# pta Phosphate acetyltransferase, Vibrio cholerae

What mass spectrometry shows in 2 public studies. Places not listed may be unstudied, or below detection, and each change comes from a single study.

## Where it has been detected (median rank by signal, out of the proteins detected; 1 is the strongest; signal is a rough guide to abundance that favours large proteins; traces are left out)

• cultured cells  #63 of 2200 (1 study)

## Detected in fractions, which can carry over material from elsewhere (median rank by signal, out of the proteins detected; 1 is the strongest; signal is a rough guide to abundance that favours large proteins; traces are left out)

• cultured cells, membranes  #180 of 1700 (1 study)

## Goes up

• luxO and hapR double knockout vs luxO knockout [Vibrio cholerae cells]: 1.3x (n=4)

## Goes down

• rpoN knockout vs wild type [Vibrio cholerae cells]: 1.8x (n=4)
• luxO knockout vs wild type [Vibrio cholerae cells]: 1.5x (n=4)